## Gallus gallus RPL26 Large ribosomal subunit protein uL24 [P47832]

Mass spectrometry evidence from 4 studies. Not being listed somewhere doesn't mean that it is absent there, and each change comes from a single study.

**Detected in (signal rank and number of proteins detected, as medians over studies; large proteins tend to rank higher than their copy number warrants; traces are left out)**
- skeletal muscle | no. 160 of 1000 (1 study)
- liver | no. 190 of 1200 (1 study)
- DT40 cells | no. 400 of 5100 (2 studies, 390 to 420)
- bursa of Fabricius (Gallus gallus with Reticuloendotheliosis virus) | no. 600 of 5600 (1 study)